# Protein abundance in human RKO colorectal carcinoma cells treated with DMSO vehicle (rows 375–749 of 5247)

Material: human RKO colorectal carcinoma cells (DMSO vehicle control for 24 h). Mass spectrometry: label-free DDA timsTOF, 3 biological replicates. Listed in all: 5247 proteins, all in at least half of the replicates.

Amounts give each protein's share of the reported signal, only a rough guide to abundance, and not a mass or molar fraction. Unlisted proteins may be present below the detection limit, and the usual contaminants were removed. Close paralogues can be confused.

ATAD3A (ATPase family AAA domain-containing protein 3A) [Q9NVI7]: 0.053%; KHDRBS1 (KH domain-containing, RNA-binding, signal transduction-associated protein 1) [Q07666]: 0.053%; CCAR2 (Cell cycle and apoptosis regulator protein 2) [Q8N163]: 0.053%; FAM120A (Constitutive coactivator of PPAR-gamma-like protein 1) [Q9NZB2]: 0.053%; PFKP (ATP-dependent 6-phosphofructokinase, platelet type) [Q01813]: 0.053%; TOP2A (DNA topoisomerase 2-alpha) [P11388]: 0.053%; EEA1 (Early endosome antigen 1) [Q15075]: 0.053%; RPL29 (Large ribosomal subunit protein eL29) [P47914]: 0.052%; MCM5 (DNA replication licensing factor MCM5) [P33992]: 0.052%; LGALS1 (Galectin-1) [P09382]: 0.052%; EIF3B (Eukaryotic translation initiation factor 3 subunit B) [P55884]: 0.052%; HK2 (Hexokinase-2) [P52789]: 0.052%; ACIN1 (Apoptotic chromatin condensation inducer in the nucleus) [Q9UKV3]: 0.052%; RPS27 (Small ribosomal subunit protein eS27) [P42677]: 0.052%; DDX1 (ATP-dependent RNA helicase DDX1) [Q92499]: 0.051%; SMC4 (Structural maintenance of chromosomes protein 4) [Q9NTJ3]: 0.051%; BAZ1B (Tyrosine-protein kinase BAZ1B) [Q9UIG0]: 0.051%; OLA1 (Obg-like ATPase 1) [Q9NTK5]: 0.051%; ATXN2L (Ataxin-2-like protein) [Q8WWM7]: 0.051%; LRRC59 (Leucine-rich repeat-containing protein 59) [Q96AG4]: 0.05%.
YWHAG (14-3-3 protein gamma) [P61981]: 0.05%; NAA15 (N-alpha-acetyltransferase 15, NatA auxiliary subunit) [Q9BXJ9]: 0.05%; APEX1 (DNA repair nuclease/redox regulator APEX1) [P27695]: 0.05%; PRMT1 (Protein arginine N-methyltransferase 1) [Q99873]: 0.05%; PSMD3 (26S proteasome non-ATPase regulatory subunit 3) [O43242]: 0.05%; ABCE1 (ATP-binding cassette sub-family E member 1) [P61221]: 0.05%; VDAC3 (Non-selective voltage-gated ion channel VDAC3) [Q9Y277]: 0.05%; EIF3G (Eukaryotic translation initiation factor 3 subunit G) [O75821]: 0.05%; MTCH2 (Mitochondrial carrier homolog 2) [Q9Y6C9]: 0.05%; COPB1 (Coatomer subunit beta) [P53618]: 0.05%; CDC5L (Cell division cycle 5-like protein) [Q99459]: 0.05%; PSMA6 (Proteasome subunit alpha type-6) [P60900]: 0.049%; PCBP2 (Poly(rC)-binding protein 2) [Q15366]: 0.049%; DEK (Protein DEK) [P35659]: 0.049%; PSMA7 (Proteasome subunit alpha type-7) [O14818]: 0.049%; PNP (Purine nucleoside phosphorylase) [P00491]: 0.049%; RPL35A (Large ribosomal subunit protein eL33) [P18077]: 0.049%; DNAJB1 (DnaJ homolog subfamily B member 1) [P25685]: 0.049%; ATP5PO (ATP synthase peripheral stalk subunit OSCP, mitochondrial) [P48047]: 0.048%; PRDX2 (Peroxiredoxin-2) [P32119]: 0.048%.
CBR1 (Carbonyl reductase [NADPH] 1) [P16152]: 0.048%; SERPINH1 (Serpin H1) [P50454]: 0.048%; RBM28 (RNA-binding protein 28) [Q9NW13]: 0.048%; UPF1 (Regulator of nonsense transcripts 1) [Q92900]: 0.048%; ADAR (Double-stranded RNA-specific adenosine deaminase) [P55265]: 0.047%; SSRP1 (FACT complex subunit SSRP1) [Q08945]: 0.047%; HSPA4L (Heat shock 70 kDa protein 4L) [O95757]: 0.047%; HK1 (Hexokinase-1) [P19367]: 0.047%; AHSA1 (Activator of 90 kDa heat shock protein ATPase homolog 1) [O95433]: 0.047%; DDB1 (DNA damage-binding protein 1) [Q16531]: 0.047%; CLUH (Clustered mitochondria protein homolog) [O75153]: 0.047%; GARS1 (Glycine--tRNA ligase) [P41250]: 0.047%; ETF1 (Eukaryotic peptide chain release factor subunit 1) [P62495]: 0.047%; U2AF2 (Splicing factor U2AF 65 kDa subunit) [P26368]: 0.047%; ROCK2 (Rho-associated protein kinase 2) [O75116]: 0.047%; HSD17B10 (3-hydroxyacyl-CoA dehydrogenase type-2) [Q99714]: 0.047%; HARS1 (Histidine--tRNA ligase, cytoplasmic) [P12081]: 0.047%; CAPZB (F-actin-capping protein subunit beta) [P47756]: 0.047%; NAMPT (Nicotinamide phosphoribosyltransferase) [P43490]: 0.047%; LETM1 (Mitochondrial proton/calcium exchanger protein) [O95202]: 0.046%.
NUP153 (Nuclear pore complex protein Nup153) [P49790]: 0.046%; PFAS (Phosphoribosylformylglycinamidine synthase) [O15067]: 0.046%; USP14 (Ubiquitin carboxyl-terminal hydrolase 14) [P54578]: 0.046%; NPEPPS (Puromycin-sensitive aminopeptidase) [P55786]: 0.046%; COPA (Coatomer subunit alpha) [P53621]: 0.046%; SNRNP70 (U1 small nuclear ribonucleoprotein 70 kDa) [P08621]: 0.046%; THRAP3 (Thyroid hormone receptor-associated protein 3) [Q9Y2W1]: 0.046%; PCNA (Proliferating cell nuclear antigen) [P12004]: 0.045%; ITPR3 (Inositol 1,4,5-trisphosphate-gated calcium channel ITPR3) [Q14573]: 0.045%; XRN2 (5'-3' exoribonuclease 2) [Q9H0D6]: 0.045%; GMPS (GMP synthase [glutamine-hydrolyzing]) [P49915]: 0.045%; EIF3H (Eukaryotic translation initiation factor 3 subunit H) [O15372]: 0.045%; TTN (Titin) [Q8WZ42]: 0.045%; ACOT7 (Cytosolic acyl coenzyme A thioester hydrolase) [O00154]: 0.045%; ACADVL (Very long-chain specific acyl-CoA dehydrogenase, mitochondrial) [P49748]: 0.044%; ACAT1 (Acetyl-CoA acetyltransferase, mitochondrial) [P24752]: 0.044%; RTN4 (Reticulon-4) [Q9NQC3]: 0.044%; COPG1 (Coatomer subunit gamma-1) [Q9Y678]: 0.044%; DKC1 (H/ACA ribonucleoprotein complex subunit DKC1) [O60832]: 0.044%; PAK2 (Serine/threonine-protein kinase PAK 2) [Q13177]: 0.044%.
INTS1 (Integrator complex subunit 1) [Q8N201]: 0.044%; RANGAP1 (Ran GTPase-activating protein 1) [P46060]: 0.044%; RRM1 (Ribonucleoside-diphosphate reductase large subunit) [P23921]: 0.044%; LAP3 (Cytosol aminopeptidase) [P28838]: 0.044%; RPS17 (Small ribosomal subunit protein eS17) [P08708]: 0.044%; PSIP1 (PC4 and SFRS1-interacting protein) [O75475]: 0.044%; PSMB4 (Proteasome subunit beta type-4) [P28070]: 0.044%; OPLAH (5-oxoprolinase) [O14841]: 0.044%; ESYT1 (Extended synaptotagmin-1) [Q9BSJ8]: 0.044%; PDIA6 (Protein disulfide-isomerase A6) [Q15084]: 0.044%; LARP1 (La-related protein 1) [Q6PKG0]: 0.044%; FUBP1 (Far upstream element-binding protein 1) [Q96AE4]: 0.043%; ARCN1 (Coatomer subunit delta) [P48444]: 0.043%; RPL30 (Large ribosomal subunit protein eL30) [P62888]: 0.043%; GFPT1 (Glutamine--fructose-6-phosphate aminotransferase [isomerizing] 1) [Q06210]: 0.043%; DECR1 (2,4-dienoyl-CoA reductase [(3E)-enoyl-CoA-producing], mitochondrial) [Q16698]: 0.043%; TPD52L2 (Tumor protein D54) [O43399]: 0.043%; SEC16A (Protein transport protein Sec16A) [O15027]: 0.043%; EIF5B (Eukaryotic translation initiation factor 5B) [O60841]: 0.043%; UQCRC2 (Cytochrome b-c1 complex subunit 2, mitochondrial) [P22695]: 0.043%.
PLIN3 (Perilipin-3) [O60664]: 0.042%; POLR2A (DNA-directed RNA polymerase II subunit RPB1) [P24928]: 0.042%; GNB2 (Guanine nucleotide-binding protein G(I)/G(S)/G(T) subunit beta-2) [P62879]: 0.042%; DDX18 (ATP-dependent RNA helicase DDX18) [Q9NVP1]: 0.042%; DCTN1 (Dynactin subunit 1) [Q14203]: 0.042%; RAB7A (Ras-related protein Rab-7a) [P51149]: 0.042%; PNPT1 (Polyribonucleotide nucleotidyltransferase 1, mitochondrial) [Q8TCS8]: 0.042%; RPL36 (Large ribosomal subunit protein eL36) [Q9Y3U8]: 0.042%; RPS26 (Small ribosomal subunit protein eS26) [P62854]: 0.042%; ALDH2 (Aldehyde dehydrogenase, mitochondrial) [P05091]: 0.042%; PSMC5 (26S proteasome regulatory subunit 8) [P62195]: 0.042%; GNL3 (Guanine nucleotide-binding protein-like 3) [Q9BVP2]: 0.041%; PRPF6 (Pre-mRNA-processing factor 6) [O94906]: 0.041%; GTF2I (General transcription factor II-I) [P78347]: 0.041%; CAPZA1 (F-actin-capping protein subunit alpha-1) [P52907]: 0.041%; MTCL1 (Microtubule cross-linking factor 1) [Q9Y4B5]: 0.041%; TBL3 (Transducin beta-like protein 3) [Q12788]: 0.041%; API5 (Apoptosis inhibitor 5) [Q9BZZ5]: 0.041%; STOML2 (Stomatin-like protein 2, mitochondrial) [Q9UJZ1]: 0.041%; EIF3E (Eukaryotic translation initiation factor 3 subunit E) [P60228]: 0.041%.
ABCF2 (ATP-binding cassette sub-family F member 2) [Q9UG63]: 0.04%; EIF4B (Eukaryotic translation initiation factor 4B) [P23588]: 0.04%; DBN1 (Drebrin) [Q16643]: 0.04%; RPL21 (Large ribosomal subunit protein eL21) [P46778]: 0.04%; TCEA1 (Transcription elongation factor A protein 1) [P23193]: 0.04%; PFKM (ATP-dependent 6-phosphofructokinase, muscle type) [P08237]: 0.04%; SMTN (Smoothelin) [P53814]: 0.04%; PSMD6 (26S proteasome non-ATPase regulatory subunit 6) [Q15008]: 0.04%; HP1BP3 (Heterochromatin protein 1-binding protein 3) [Q5SSJ5]: 0.04%; PPP2R1A (Serine/threonine-protein phosphatase 2A 65 kDa regulatory subunit A alpha isoform) [P30153]: 0.04%; DIS3 (Exosome complex exonuclease RRP44) [Q9Y2L1]: 0.04%; RPL37A (Large ribosomal subunit protein eL43) [P61513]: 0.04%; STAU1 (Double-stranded RNA-binding protein Staufen homolog 1) [O95793]: 0.04%; NUP93 (Nuclear pore complex protein Nup93) [Q8N1F7]: 0.04%; FXR2 (RNA-binding protein FXR2) [P51116]: 0.04%; ETFB (Electron transfer flavoprotein subunit beta) [P38117]: 0.04%; TPX2 (Targeting protein for Xklp2) [Q9ULW0]: 0.039%; FTSJ3 (pre-rRNA 2'-O-ribose RNA methyltransferase FTSJ3) [Q8IY81]: 0.039%; RPL9 (Large ribosomal subunit protein uL6) [P32969]: 0.039%; ALDH9A1 (4-trimethylaminobutyraldehyde dehydrogenase) [P49189]: 0.039%.
UBAP2L (Ubiquitin-associated protein 2-like) [Q14157]: 0.039%; NUP98 (Nuclear pore complex protein Nup98-Nup96) [P52948]: 0.039%; PNN (Pinin) [Q9H307]: 0.039%; HNRNPUL2 (Heterogeneous nuclear ribonucleoprotein U-like protein 2) [Q1KMD3]: 0.039%; TOMM70 (Mitochondrial import receptor subunit TOM70) [O94826]: 0.039%; DHX30 (ATP-dependent RNA helicase DHX30) [Q7L2E3]: 0.039%; GEMIN5 (Gem-associated protein 5) [Q8TEQ6]: 0.039%; BUB3 (Mitotic checkpoint protein BUB3) [O43684]: 0.038%; MTHFD1L (Monofunctional C1-tetrahydrofolate synthase, mitochondrial) [Q6UB35]: 0.038%; FARSB (Phenylalanine--tRNA ligase beta subunit) [Q9NSD9]: 0.038%; VAT1 (Synaptic vesicle membrane protein VAT-1 homolog) [Q99536]: 0.038%; EPB41L2 (Band 4.1-like protein 2) [O43491]: 0.038%; BTF3 (Transcription factor BTF3) [P20290]: 0.038%; USP7 (Ubiquitin carboxyl-terminal hydrolase 7) [Q93009]: 0.038%; XPO1 (Exportin-1) [O14980]: 0.038%; GSPT1 (Eukaryotic peptide chain release factor GTP-binding subunit ERF3A) [P15170]: 0.038%; FAM83H (Protein FAM83H) [Q6ZRV2]: 0.038%; RPN2 (Dolichyl-diphosphooligosaccharide--protein glycosyltransferase subunit 2) [P04844]: 0.038%; SNU13 (NHP2-like protein 1) [P55769]: 0.038%; SRRT (Serrate RNA effector molecule homolog) [Q9BXP5]: 0.038%.
ACTR2 (Actin-related protein 2) [P61160]: 0.038%; RECQL (ATP-dependent DNA helicase Q1) [P46063]: 0.038%; TFRC (Transferrin receptor protein 1) [P02786]: 0.038%; PAFAH1B1 (Platelet-activating factor acetylhydrolase IB subunit beta) [P43034]: 0.038%; GANAB (Neutral alpha-glucosidase AB) [Q14697]: 0.038%; GSR (Glutathione reductase, mitochondrial) [P00390]: 0.038%; UBA6 (Ubiquitin-like modifier-activating enzyme 6) [A0AVT1]: 0.037%; COX4I1 (Cytochrome c oxidase subunit 4 isoform 1, mitochondrial) [P13073]: 0.037%; CAPN2 (Calpain-2 catalytic subunit) [P17655]: 0.037%; CTPS1 (CTP synthase 1) [P17812]: 0.037%; RAB14 (Ras-related protein Rab-14) [P61106]: 0.037%; DDX42 (ATP-dependent RNA helicase DDX42) [Q86XP3]: 0.037%; PYGL (Glycogen phosphorylase, liver form) [P06737]: 0.037%; PHGDH (D-3-phosphoglycerate dehydrogenase) [O43175]: 0.037%; SUB1 (Activated RNA polymerase II transcriptional coactivator p15) [P53999]: 0.037%; DLST (Dihydrolipoyllysine-residue succinyltransferase component of 2-oxoglutarate dehydrogenase complex, mitochondrial) [P36957]: 0.037%; PRRC2C (Protein PRRC2C) [Q9Y520]: 0.036%; EIF3L (Eukaryotic translation initiation factor 3 subunit L) [Q9Y262]: 0.036%; EMG1 (Ribosomal RNA small subunit methyltransferase NEP1) [Q92979]: 0.036%; BSG (Basigin) [P35613]: 0.036%.
UTP14A (U3 small nucleolar RNA-associated protein 14 homolog A) [Q9BVJ6]: 0.036%; RRS1 (Ribosome biogenesis regulatory protein homolog) [Q15050]: 0.036%; PSMB5 (Proteasome subunit beta type-5) [P28074]: 0.036%; CKAP5 (Cytoskeleton-associated protein 5) [Q14008]: 0.036%; SART3 (Spliceosome associated factor 3, U4/U6 recycling protein) [Q15020]: 0.036%; UNC45A (Protein unc-45 homolog A) [Q9H3U1]: 0.036%; NUP205 (Nuclear pore complex protein Nup205) [Q92621]: 0.036%; CLIP1 (CAP-Gly domain-containing linker protein 1) [P30622]: 0.036%; HNRNPDL (Heterogeneous nuclear ribonucleoprotein D-like) [O14979]: 0.036%; UGDH (UDP-glucose 6-dehydrogenase) [O60701]: 0.036%; FAU (Ubiquitin-like FUBI-ribosomal protein eS30 fusion protein) [P62861]: 0.035%; PSME3 (Proteasome activator complex subunit 3) [P61289]: 0.035%; NARS1 (Asparagine--tRNA ligase, cytoplasmic) [O43776]: 0.035%; HUWE1 (E3 ubiquitin-protein ligase HUWE1) [Q7Z6Z7]: 0.035%; HEATR1 (HEAT repeat-containing protein 1) [Q9H583]: 0.035%; LUC7L2 (Putative RNA-binding protein Luc7-like 2) [Q9Y383]: 0.035%; ATP5MG (ATP synthase F(0) complex subunit g, mitochondrial) [O75964]: 0.035%; CBX3 (Chromobox protein homolog 3) [Q13185]: 0.035%; SYNCRIP (Heterogeneous nuclear ribonucleoprotein Q) [O60506]: 0.035%; HLA-A (HLA class I histocompatibility antigen, A alpha chain) [P04439]: 0.035%.
ST13 (Hsc70-interacting protein) [P50502]: 0.035%; RBM12 (RNA-binding protein 12) [Q9NTZ6]: 0.035%; NSF (Vesicle-fusing ATPase) [P46459]: 0.035%; RAP1B (Ras-related protein Rap-1b) [P61224]: 0.035%; RIF1 (Telomere-associated protein RIF1) [Q5UIP0]: 0.035%; TOP2B (DNA topoisomerase 2-beta) [Q02880]: 0.035%; PSMC4 (26S proteasome regulatory subunit 6B) [P43686]: 0.035%; VAPA (Vesicle-associated membrane protein-associated protein A) [Q9P0L0]: 0.035%; EIF5 (Eukaryotic translation initiation factor 5) [P55010]: 0.034%; LYAR (Cell growth-regulating nucleolar protein) [Q9NX58]: 0.034%; MARS1 (Methionine--tRNA ligase, cytoplasmic) [P56192]: 0.034%; PSMD12 (26S proteasome non-ATPase regulatory subunit 12) [O00232]: 0.034%; GSTP1 (Glutathione S-transferase P) [P09211]: 0.034%; ACO2 (Aconitate hydratase, mitochondrial) [Q99798]: 0.034%; ZFR (Zinc finger RNA-binding protein) [Q96KR1]: 0.034%; SART1 (U4/U6.U5 tri-snRNP-associated protein 1) [O43290]: 0.034%; EIF4H (Eukaryotic translation initiation factor 4H) [Q15056]: 0.034%; SEPTIN7 (Septin-7) [Q16181]: 0.034%; ADH5 (Alcohol dehydrogenase class-3) [P11766]: 0.034%; PPP1CA (Serine/threonine-protein phosphatase PP1-alpha catalytic subunit) [P62136]: 0.034%.
AIMP1 (Aminoacyl tRNA synthase complex-interacting multifunctional protein 1) [Q12904]: 0.033%; ETFA (Electron transfer flavoprotein subunit alpha, mitochondrial) [P13804]: 0.033%; PGAM5 (Serine/threonine-protein phosphatase PGAM5, mitochondrial) [Q96HS1]: 0.033%; DDX24 (ATP-dependent RNA helicase DDX24) [Q9GZR7]: 0.033%; HSPH1 (Heat shock protein 105 kDa) [Q92598]: 0.033%; GATAD2A (Transcriptional repressor p66-alpha) [Q86YP4]: 0.033%; EPHA2 (Ephrin type-A receptor 2) [P29317]: 0.033%; CNOT1 (CCR4-NOT transcription complex subunit 1) [A5YKK6]: 0.033%; DNAJA1 (DnaJ homolog subfamily A member 1) [P31689]: 0.033%; ACAD9 (Complex I assembly factor ACAD9, mitochondrial) [Q9H845]: 0.033%; EIF3D (Eukaryotic translation initiation factor 3 subunit D) [O15371]: 0.033%; UBR4 (E3 ubiquitin-protein ligase UBR4) [Q5T4S7]: 0.033%; CDK1 (Cyclin-dependent kinase 1) [P06493]: 0.033%; SRSF7 (Serine/arginine-rich splicing factor 7) [Q16629]: 0.033%; RAC1 (Ras-related C3 botulinum toxin substrate 1) [P63000]: 0.033%; KLC2 (Kinesin light chain 2) [Q9H0B6]: 0.033%; RPL34 (Large ribosomal subunit protein eL34) [P49207]: 0.033%; ASNS (Asparagine synthetase [glutamine-hydrolyzing]) [P08243]: 0.032%; PPID (Peptidyl-prolyl cis-trans isomerase D) [Q08752]: 0.032%; EXOSC10 (Exosome complex component 10) [Q01780]: 0.032%.
UTP20 (Small subunit processome component 20 homolog) [O75691]: 0.032%; COPB2 (Coatomer subunit beta') [P35606]: 0.032%; PSMB1 (Proteasome subunit beta type-1) [P20618]: 0.032%; NIFK (MKI67 FHA domain-interacting nucleolar phosphoprotein) [Q9BYG3]: 0.032%; HSD17B12 (Very-long-chain 3-oxoacyl-CoA reductase) [Q53GQ0]: 0.032%; USP5 (Ubiquitin carboxyl-terminal hydrolase 5) [P45974]: 0.032%; DDX6 (Probable ATP-dependent RNA helicase DDX6) [P26196]: 0.032%; SORD (Sorbitol dehydrogenase) [Q00796]: 0.032%; ZNF638 (Zinc finger protein 638) [Q14966]: 0.032%; SMAD2 (Mothers against decapentaplegic homolog 2) [Q15796]: 0.032%; HNRNPUL1 (Heterogeneous nuclear ribonucleoprotein U-like protein 1) [Q9BUJ2]: 0.032%; CKAP4 (Cytoskeleton-associated protein 4) [Q07065]: 0.032%; U2SURP (U2 snRNP-associated SURP motif-containing protein) [O15042]: 0.032%; AP2B1 (AP-2 complex subunit beta) [P63010]: 0.032%; FOXK1 (Forkhead box protein K1) [P85037]: 0.032%; TXNL1 (Thioredoxin-like protein 1) [O43396]: 0.032%; RBM39 (RNA-binding protein 39) [Q14498]: 0.032%; NACA (Nascent polypeptide-associated complex subunit alpha, muscle-specific form) [E9PAV3]: 0.031%; GAPVD1 (GTPase-activating protein and VPS9 domain-containing protein 1) [Q14C86]: 0.031%; RAB1A (Ras-related protein Rab-1A) [P62820]: 0.031%.
PYCR1 (Pyrroline-5-carboxylate reductase 1, mitochondrial) [P32322]: 0.031%; BOP1 (Ribosome biogenesis protein BOP1) [Q14137]: 0.031%; MAPRE1 (Microtubule-associated protein RP/EB family member 1) [Q15691]: 0.031%; HDAC1 (Histone deacetylase 1) [Q13547]: 0.031%; RRP1 (Ribosomal RNA processing protein 1 homolog A) [P56182]: 0.031%; PDAP1 (28 kDa heat- and acid-stable phosphoprotein) [Q13442]: 0.031%; PSMD5 (26S proteasome non-ATPase regulatory subunit 5) [Q16401]: 0.031%; SARNP (SAP domain-containing ribonucleoprotein) [P82979]: 0.031%; EIF4G2 (Eukaryotic translation initiation factor 4 gamma 2) [P78344]: 0.031%; TXNDC5 (Thioredoxin domain-containing protein 5) [Q8NBS9]: 0.031%; TNPO1 (Transportin-1) [Q92973]: 0.031%; MAT2A (S-adenosylmethionine synthase isoform type-2) [P31153]: 0.031%; PRPF3 (U4/U6 small nuclear ribonucleoprotein Prp3) [O43395]: 0.031%; EIF2A (Eukaryotic translation initiation factor 2A) [Q9BY44]: 0.031%; RBM25 (RNA-binding protein 25) [P49756]: 0.03%; PSMC3 (26S proteasome regulatory subunit 6A) [P17980]: 0.03%; MACROH2A2 (Core histone macro-H2A.2) [Q9P0M6]: 0.03%; KRR1 (KRR1 small subunit processome component homolog) [Q13601]: 0.03%; ALDH7A1 (Alpha-aminoadipic semialdehyde dehydrogenase) [P49419]: 0.03%; CRYZ (Quinone oxidoreductase) [Q08257]: 0.03%.
IPO5 (Importin-5) [O00410]: 0.03%; AK1 (Adenylate kinase isoenzyme 1) [P00568]: 0.03%; PSMA3 (Proteasome subunit alpha type-3) [P25788]: 0.03%; WARS1 (Tryptophan--tRNA ligase, cytoplasmic) [P23381]: 0.03%; NUP155 (Nuclear pore complex protein Nup155) [O75694]: 0.03%; RPL22L1 (Ribosomal protein eL22-like) [Q6P5R6]: 0.03%; ARPC4 (Actin-related protein 2/3 complex subunit 4) [P59998]: 0.03%; ARPC2 (Actin-related protein 2/3 complex subunit 2) [O15144]: 0.03%; SEPTIN2 (Septin-2) [Q15019]: 0.03%; EBNA1BP2 (Probable rRNA-processing protein EBP2) [Q99848]: 0.03%; ARPC1B (Actin-related protein 2/3 complex subunit 1B) [O15143]: 0.03%; ALYREF (THO complex subunit 4) [Q86V81]: 0.03%; SH3GL1 (Endophilin-A2) [Q99961]: 0.03%; ARF3 (ADP-ribosylation factor 3) [P61204]: 0.03%; PYGB (Glycogen phosphorylase, brain form) [P11216]: 0.03%; GPD2 (Glycerol-3-phosphate dehydrogenase, mitochondrial) [P43304]: 0.029%; PPA1 (Inorganic pyrophosphatase) [Q15181]: 0.029%; EDF1 (Endothelial differentiation-related factor 1) [O60869]: 0.029%; LUZP1 (Leucine zipper protein 1) [Q86V48]: 0.029%; S100A2 (Protein S100-A2) [P29034]: 0.029%.
SLTM (SAFB-like transcription modulator) [Q9NWH9]: 0.029%; PABPC4 (Polyadenylate-binding protein 4) [Q13310]: 0.029%; DERPC (Decreased expression in renal and prostate cancer protein) [P0CG12]: 0.029%; POLR2B (DNA-directed RNA polymerase II subunit RPB2) [P30876]: 0.029%; SNRPN (Small nuclear ribonucleoprotein-associated protein N) [P63162]: 0.029%; CYRIB (CYFIP-related Rac1 interactor B) [Q9NUQ9]: 0.029%; MYO5A (Unconventional myosin-Va) [Q9Y4I1]: 0.029%; PSMA4 (Proteasome subunit alpha type-4) [P25789]: 0.029%; PDS5A (Sister chromatid cohesion protein PDS5 homolog A) [Q29RF7]: 0.029%; SERPINB6 (Serpin B6) [P35237]: 0.029%; NOL6 (Nucleolar protein 6) [Q9H6R4]: 0.029%; ANLN (Anillin) [Q9NQW6]: 0.029%; CSDE1 (Cold shock domain-containing protein E1) [O75534]: 0.029%; DNMBP (Dynamin-binding protein) [Q6XZF7]: 0.029%; COPS4 (COP9 signalosome complex subunit 4) [Q9BT78]: 0.029%; ME2 (NAD-dependent malic enzyme, mitochondrial) [P23368]: 0.028%; NASP (Nuclear autoantigenic sperm protein) [P49321]: 0.028%; DPP3 (Dipeptidyl peptidase 3) [Q9NY33]: 0.028%; PRDX4 (Peroxiredoxin-4) [Q13162]: 0.028%; DRG1 (Developmentally-regulated GTP-binding protein 1) [Q9Y295]: 0.028%.
CPSF6 (Cleavage and polyadenylation specificity factor subunit 6) [Q16630]: 0.028%; PMPCB (Mitochondrial-processing peptidase subunit beta) [O75439]: 0.028%; WBP11 (WW domain-binding protein 11) [Q9Y2W2]: 0.028%; IMPDH1 (Inosine-5'-monophosphate dehydrogenase 1) [P20839]: 0.028%; MTREX (Exosome RNA helicase MTR4) [P42285]: 0.028%; SEPTIN11 (Septin-11) [Q9NVA2]: 0.028%; SUGT1 (Protein SGT1 homolog) [Q9Y2Z0]: 0.028%; ACAA2 (3-ketoacyl-CoA thiolase, mitochondrial) [P42765]: 0.028%; ATP5PB (ATP synthase peripheral stalk subunit b, mitochondrial) [P24539]: 0.028%; ZC3HAV1 (Zinc finger CCCH-type antiviral protein 1) [Q7Z2W4]: 0.028%; USO1 (General vesicular transport factor p115) [O60763]: 0.028%; PSPC1 (Paraspeckle component 1) [Q8WXF1]: 0.028%; ATP5F1C (ATP synthase F(1) complex subunit gamma, mitochondrial) [P36542]: 0.028%; GLS (Glutaminase kidney isoform, mitochondrial) [O94925]: 0.027%; IDH1 (Isocitrate dehydrogenase [NADP] cytoplasmic) [O75874]: 0.027%; AIFM1 (Apoptosis-inducing factor 1, mitochondrial) [O95831]: 0.027%; SNX2 (Sorting nexin-2) [O60749]: 0.027%; KPNA2 (Importin subunit alpha-1) [P52292]: 0.027%; TOR1AIP1 (Torsin-1A-interacting protein 1) [Q5JTV8]: 0.027%; PRPS1 (Ribose-phosphate pyrophosphokinase 1) [P60891]: 0.027%.
SEC24C (Protein transport protein Sec24C) [P53992]: 0.027%; DNM1L (Dynamin-1-like protein) [O00429]: 0.027%; AFG3L2 (Mitochondrial inner membrane m-AAA protease component AFG3L2) [Q9Y4W6]: 0.027%; ATAD2 (ATPase family AAA domain-containing protein 2) [Q6PL18]: 0.027%; POLDIP3 (Polymerase delta-interacting protein 3) [Q9BY77]: 0.027%; CPOX (Oxygen-dependent coproporphyrinogen-III oxidase, mitochondrial) [P36551]: 0.027%; PSME2 (Proteasome activator complex subunit 2) [Q9UL46]: 0.027%; WDR43 (WD repeat-containing protein 43) [Q15061]: 0.027%; PES1 (Pescadillo homolog) [O00541]: 0.027%; IPO4 (Importin-4) [Q8TEX9]: 0.027%; OSBPL8 (Oxysterol-binding protein-related protein 8) [Q9BZF1]: 0.027%; MSH6 (DNA mismatch repair protein Msh6) [P52701]: 0.027%; LRRC47 (Leucine-rich repeat-containing protein 47) [Q8N1G4]: 0.027%; SRPRB (Signal recognition particle receptor subunit beta) [Q9Y5M8]: 0.027%; SDCBP (Syntenin-1) [O00560]: 0.027%; CCAR1 (Cell division cycle and apoptosis regulator protein 1) [Q8IX12]: 0.027%; MEPCE (7SK snRNA methylphosphate capping enzyme) [Q7L2J0]: 0.027%; GSS (Glutathione synthetase) [P48637]: 0.027%; CSK (Tyrosine-protein kinase CSK) [P41240]: 0.027%; PGM2 (Phosphopentomutase) [Q96G03]: 0.027%.
TMX1 (Thioredoxin-related transmembrane protein 1) [Q9H3N1]: 0.027%; YBX3 (Y-box-binding protein 3) [P16989]: 0.026%; PLAA (Phospholipase A-2-activating protein) [Q9Y263]: 0.026%; NIBAN2 (Protein Niban 2) [Q96TA1]: 0.026%; PPP1R12A (Protein phosphatase 1 regulatory subunit 12A) [O14974]: 0.026%; NAA50 (N-alpha-acetyltransferase 50) [Q9GZZ1]: 0.026%; OPA1 (Dynamin-like GTPase OPA1, mitochondrial) [O60313]: 0.026%; EDC4 (Enhancer of mRNA-decapping protein 4) [Q6P2E9]: 0.026%; VASP (Vasodilator-stimulated phosphoprotein) [P50552]: 0.026%; HSD17B4 (Peroxisomal multifunctional enzyme type 2) [P51659]: 0.026%; DDX23 (Probable ATP-dependent RNA helicase DDX23) [Q9BUQ8]: 0.026%; RCC2 (Protein RCC2) [Q9P258]: 0.026%; ASPH (Aspartyl/asparaginyl beta-hydroxylase) [Q12797]: 0.026%; DDX54 (ATP-dependent RNA helicase DDX54) [Q8TDD1]: 0.026%; RPS28 (Small ribosomal subunit protein eS28) [P62857]: 0.026%.